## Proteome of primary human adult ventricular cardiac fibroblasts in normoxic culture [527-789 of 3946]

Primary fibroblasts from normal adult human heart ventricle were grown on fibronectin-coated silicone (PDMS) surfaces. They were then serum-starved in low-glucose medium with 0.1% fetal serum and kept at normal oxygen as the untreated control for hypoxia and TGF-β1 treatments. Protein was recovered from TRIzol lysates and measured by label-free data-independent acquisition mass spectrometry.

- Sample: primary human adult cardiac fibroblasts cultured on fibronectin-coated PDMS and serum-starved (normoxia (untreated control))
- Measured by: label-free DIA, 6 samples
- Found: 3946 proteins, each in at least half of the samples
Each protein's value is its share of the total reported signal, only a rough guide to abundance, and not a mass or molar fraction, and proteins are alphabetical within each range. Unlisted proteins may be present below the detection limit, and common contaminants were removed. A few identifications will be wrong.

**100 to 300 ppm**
- ACAA1 3-ketoacyl-CoA thiolase, peroxisomal
- ACO1 Cytoplasmic aconitate hydratase
- ACP1 Low molecular weight phosphotyrosine protein phosphatase
- ACP2 Lysosomal acid phosphatase
- ACTR1B/ACTR1A Beta-centractin
- ADD1 Alpha-adducin
- AKR1A1 Aldo-keto reductase family 1 member A1
- ALCAM CD166 antigen
- ALDH1L2 Mitochondrial 10-formyltetrahydrofolate dehydrogenase
- ALDOC Fructose-bisphosphate aldolase C
- ALYREF THO complex subunit 4
- ANPEP Aminopeptidase N
- ANXA11 Annexin A11
- ANXA7 Annexin A7
- AP2B1 AP-2 complex subunit beta
- APEX1 DNA repair nuclease/redox regulator APEX1
- ARL3 ADP-ribosylation factor-like protein 3
- ARPC1A Actin-related protein 2/3 complex subunit 1A
- ARPC5L Actin-related protein 2/3 complex subunit 5-like protein
- ARSB Arylsulfatase B
- ASAH1 Acid ceramidase
- ATL3 Atlastin-3
- ATP1A1 Sodium/potassium-transporting ATPase subunit alpha-1
- ATP5F1E/ATP5F1EP2 ATP synthase F(1) complex subunit epsilon, mitochondrial
- ATP5PB ATP synthase peripheral stalk subunit b, mitochondrial
- ATP5PD ATP synthase peripheral stalk subunit d, mitochondrial
- ATP5PO ATP synthase peripheral stalk subunit OSCP, mitochondrial
- ATP6V0D1 V-type proton ATPase subunit d 1
- ATP6V1A V-type proton ATPase catalytic subunit A
- ATP6V1E1 V-type proton ATPase subunit E 1
- BAG3 BAG family molecular chaperone regulator 3
- BAX Apoptosis regulator BAX
- BGN Biglycan
- BLVRA Biliverdin reductase A
- BZW1 eIF5-mimic protein 2
- CAND1 Cullin-associated NEDD8-dissociated protein 1
- CAPN1 Calpain-1 catalytic subunit
- CAVIN3 Caveolae-associated protein 3
- CCT2 T-complex protein 1 subunit beta
- CCT5 T-complex protein 1 subunit epsilon
- CCT7 T-complex protein 1 subunit eta
- CD151 CD151 antigen
- CD63 CD63 antigen
- CFL2 Cofilin-2
- CNDP2 Cytosolic non-specific dipeptidase
- COL6A1 Collagen alpha-1(VI) chain
- COL6A2 Collagen alpha-2(VI) chain
- COLGALT1 Procollagen galactosyltransferase 1
- COMT Catechol O-methyltransferase
- COPB2 Coatomer subunit beta'
- CORO1B Coronin-1B
- COX4I1 Cytochrome c oxidase subunit 4 isoform 1, mitochondrial
- CPOX Oxygen-dependent coproporphyrinogen-III oxidase, mitochondrial
- CRIP1 Cysteine-rich protein 1
- CRTAP Cartilage-associated protein
- CSRP2 Cysteine and glycine-rich protein 2
- CTNNA1 Catenin alpha-1
- CTPS1 CTP synthase 1
- CTSZ Cathepsin Z
- CYB5R1 NADH-cytochrome b5 reductase 1
- CYCS Cytochrome c
- DBN1 Drebrin
- DCTN2 Dynactin subunit 2
- DDX39B Spliceosome RNA helicase DDX39B
- DDX3X ATP-dependent RNA helicase DDX3X
- DLD Dihydrolipoyl dehydrogenase, mitochondrial
- ECHS1 Enoyl-CoA hydratase, mitochondrial
- EDIL3 EGF-like repeat and discoidin I-like domain-containing protein 3
- EIF2S1 Eukaryotic translation initiation factor 2 subunit 1
- EIF2S2 Eukaryotic translation initiation factor 2 subunit 2
- EIF2S3 Eukaryotic translation initiation factor 2 subunit 3
- EIF4B Eukaryotic translation initiation factor 4B
- EIF6 Eukaryotic translation initiation factor 6
- EMD Emerin
- ENG Endoglin
- EPB41L2 Band 4.1-like protein 2
- EPDR1 Mammalian ependymin-related protein 1
- ERO1A ERO1-like protein alpha
- ETFA Electron transfer flavoprotein subunit alpha, mitochondrial
- ETFB Electron transfer flavoprotein subunit beta
- ETHE1 Persulfide dioxygenase ETHE1, mitochondrial
- EWSR1 RNA-binding protein EWS
- FABP5 Fatty acid-binding protein 5
- FAM114A1 Protein NOXP20
- FBL rRNA 2'-O-methyltransferase fibrillarin
- FKBP3 Peptidyl-prolyl cis-trans isomerase FKBP3
- FSTL1 Follistatin-related protein 1
- FTH1 Ferritin heavy chain
- G3BP1 Ras GTPase-activating protein-binding protein 1
- GBA1 Lysosomal acid glucosylceramidase
- GCLM Glutamate--cysteine ligase regulatory subunit
- GFPT1 Glutamine--fructose-6-phosphate aminotransferase [isomerizing] 1
- GLUD1/GLUD2 Glutamate dehydrogenase 1, mitochondrial
- GNAS Guanine nucleotide-binding protein G(s) subunit alpha isoforms short
- GNB1 Guanine nucleotide-binding protein G(I)/G(S)/G(T) subunit beta-1
- GNPNAT1 Glucosamine 6-phosphate N-acetyltransferase
- GNS N-acetylglucosamine-6-sulfatase
- GOT2 Aspartate aminotransferase, mitochondrial
- GPX8 Probable glutathione peroxidase 8
- GSR Glutathione reductase, mitochondrial
- GSTM3 Glutathione S-transferase Mu 3
- GYG1 Glycogenin-1
- H1-2 Histone H1.2
- HADHA Trifunctional enzyme subunit alpha, mitochondrial
- HDLBP Vigilin
- HINT1 Adenosine 5'-monophosphoramidase HINT1
- HK1 Hexokinase-1
- HMGB1 High mobility group protein B1
- HNRNPL Heterogeneous nuclear ribonucleoprotein L
- HNRNPR Heterogeneous nuclear ribonucleoprotein R
- HNRNPUL2 Heterogeneous nuclear ribonucleoprotein U-like protein 2
- HSPA4 Heat shock 70 kDa protein 4
- IFI16 Gamma-interferon-inducible protein 16
- IMMT MICOS complex subunit MIC60
- IPO5 Importin-5
- ITGA7 Integrin alpha-7
- ITGAV Integrin alpha-V
- KIF5B Kinesin-1 heavy chain
- KPNB1 Importin subunit beta-1
- KRT7 Keratin, type II cytoskeletal 7
- LGALS3BP Galectin-3-binding protein
- LGMN Legumain
- LIMA1 LIM domain and actin-binding protein 1
- LMCD1 LIM and cysteine-rich domains protein 1
- LMO7 LIM domain only protein 7
- LRP1 Prolow-density lipoprotein receptor-related protein 1
- LRPAP1 Alpha-2-macroglobulin receptor-associated protein
- MACROH2A1 Core histone macro-H2A.1
- MAP1LC3A Microtubule-associated protein 1 light chain 3 alpha
- MAPRE1 Microtubule-associated protein RP/EB family member 1
- MATR3 Matrin-3
- MGST1 Microsomal glutathione S-transferase 1
- MGST3 Glutathione S-transferase 3, mitochondrial
- MLEC Malectin
- MPRIP Myosin phosphatase Rho-interacting protein
- MYH11 Myosin-11
- MYO1B Unconventional myosin-Ib
- MYO1C Unconventional myosin-Ic
- MYOF Myoferlin
- NAGK N-acetyl-D-glucosamine kinase
- NAPA Alpha-soluble NSF attachment protein
- NARS1 Asparagine--tRNA ligase, cytoplasmic
- NCEH1 Neutral cholesterol ester hydrolase 1
- NDRG1 Protein NDRG1
- NES Nestin
- NEXN Nexilin
- NPC2 NPC intracellular cholesterol transporter 2
- NPEPPS Puromycin-sensitive aminopeptidase
- NPTN Neuroplastin
- OLA1 Obg-like ATPase 1
- OXSR1 Serine/threonine-protein kinase OSR1
- PA2G4 Proliferation-associated protein 2G4
- PALM2AKAP2 PALM2-AKAP2 fusion protein
- PCBP3/PCBP1/PCBP2 Poly(rC)-binding protein 3
- PCMT1 Protein-L-isoaspartate(D-aspartate) O-methyltransferase
- PDLIM3 PDZ and LIM domain protein 3
- PGLS 6-phosphogluconolactonase
- PGM1 Phosphoglucomutase-1
- PHB1 Prohibitin 1
- PICALM Phosphatidylinositol-binding clathrin assembly protein
- PLD3 5'-3' exonuclease PLD3
- PLOD3 Multifunctional procollagen lysine hydroxylase and glycosyltransferase LH3
- PLPP3 Phospholipid phosphatase 3
- PPP1CA Serine/threonine-protein phosphatase PP1-alpha catalytic subunit
- PPP1CB Serine/threonine-protein phosphatase PP1-beta catalytic subunit
- PPP1CC/PPP1CA/PPP1CB Serine/threonine-protein phosphatase PP1-gamma catalytic subunit
- PPP1R12A Protein phosphatase 1 regulatory subunit 12A
- PPP1R18 Phostensin
- PPP1R7 Protein phosphatase 1 regulatory subunit 7
- PRKAR1A cAMP-dependent protein kinase type I-alpha regulatory subunit
- PRMT1 Protein arginine N-methyltransferase 1
- PROCR Endothelial protein C receptor
- PRSS23 Serine protease 23
- PSMA3 Proteasome subunit alpha type-3
- PSMA6 Proteasome subunit alpha type-6
- PSMB5 Proteasome subunit beta type-5
- PSMB6 Proteasome subunit beta type-6
- PSMB7 Proteasome subunit beta type-7
- PSMC3 26S proteasome regulatory subunit 6A
- PSMC4 26S proteasome regulatory subunit 6B
- PSMC5 26S proteasome regulatory subunit 8
- PSMC6 26S proteasome regulatory subunit 10B
- PSMD11 26S proteasome non-ATPase regulatory subunit 11
- PSMD12 26S proteasome non-ATPase regulatory subunit 12
- PSMD14 26S proteasome non-ATPase regulatory subunit 14
- PSMD3 26S proteasome non-ATPase regulatory subunit 3
- PSMD4 26S proteasome non-ATPase regulatory subunit 4
- PSMD6 26S proteasome non-ATPase regulatory subunit 6
- PSMD8 26S proteasome non-ATPase regulatory subunit 8
- PSME2 Proteasome activator complex subunit 2
- PSPH Phosphoserine phosphatase
- PTBP2 Polypyrimidine tract-binding protein 2
- PTGR1 Prostaglandin reductase 1
- PTPA Serine/threonine-protein phosphatase 2A activator
- QARS1 Glutamine--tRNA ligase
- RAB1B Ras-related protein Rab-1B
- RAB2A/RAB2B Ras-related protein Rab-2A
- RAB5C Ras-related protein Rab-5C
- RARS1 Arginine--tRNA ligase, cytoplasmic
- RBM3 RNA-binding protein 3
- RCN3 Reticulocalbin-3
- REEP5 Receptor expression-enhancing protein 5
- RHOA Transforming protein RhoA
- RPL3 Large ribosomal subunit protein uL3
- RPL32 Large ribosomal subunit protein eL32
- RPL34 Large ribosomal subunit protein eL34
- RPL7A Large ribosomal subunit protein eL8
- RPS15 Small ribosomal subunit protein uS19
- RPS24 Small ribosomal subunit protein eS24
- RPS27/RPS27L Small ribosomal subunit protein eS27
- RPS29 Small ribosomal subunit protein uS14
- RTCB RNA-splicing ligase RtcB homolog
- RTN3 Reticulon-3
- SEC11A Signal peptidase complex catalytic subunit SEC11A
- SEC13 Protein SEC13 homolog
- SEC24D Protein transport protein Sec24D
- SEC61B Protein transport protein Sec61 subunit beta
- SERPINE1 Plasminogen activator inhibitor 1
- SERPINE2 Glia-derived nexin
- SFPQ Splicing factor, proline- and glutamine-rich
- SHMT2 Serine hydroxymethyltransferase, mitochondrial
- SKP1 S-phase kinase-associated protein 1
- SLC25A1 Tricarboxylate transport protein, mitochondrial
- SLC25A4/SLC25A6 ADP/ATP translocase 1
- SNRPE Small nuclear ribonucleoprotein E
- SNRPN Small nuclear ribonucleoprotein-associated protein N
- SNX1 Sorting nexin-1
- SORBS2 Sorbin and SH3 domain-containing protein 2
- SPARC SPARC
- SPCS2 Signal peptidase complex subunit 2
- SPCS3 Signal peptidase complex subunit 3
- SPTAN1 Spectrin alpha chain, non-erythrocytic 1
- SPTBN1 Spectrin beta chain, non-erythrocytic 1
- SQOR Sulfide:quinone oxidoreductase, mitochondrial
- SRP14 Signal recognition particle 14 kDa protein
- SRSF5 Serine/arginine-rich splicing factor 5
- SRSF7 Serine/arginine-rich splicing factor 7
- SSB Lupus La protein
- SSR3 Translocon-associated protein subunit gamma
- STMN1 Stathmin
- STT3A Dolichyl-diphosphooligosaccharide--protein glycosyltransferase subunit STT3A
- STX12 Syntaxin-12
- STXBP3 Syntaxin-binding protein 3
- SYNPO2 Synaptopodin-2
- TECR Very-long-chain enoyl-CoA reductase
- TES Testin
- TFG Protein TFG
- TGFBI Transforming growth factor-beta-induced protein ig-h3
- TMEM109 Voltage-gated monoatomic cation channel TMEM109
- TOR1AIP1 Torsin-1A-interacting protein 1
- TP53I11 Tumor protein p53-inducible protein 11
- TPT1 Translationally-controlled tumor protein
- TXNDC12 Thioredoxin domain-containing protein 12
- TXNL1 Thioredoxin-like protein 1
- UBAP2L Ubiquitin-associated protein 2-like
- UBE2V1 Ubiquitin-conjugating enzyme E2 variant 1
- UROD Uroporphyrinogen decarboxylase
- VASP Vasodilator-stimulated phosphoprotein
- VPS29 Vacuolar protein sorting-associated protein 29
- VPS35 Vacuolar protein sorting-associated protein 35
- VTA1 Vacuolar protein sorting-associated protein VTA1 homolog
- XRCC6 X-ray repair cross-complementing protein 6
- YWHAH 14-3-3 protein eta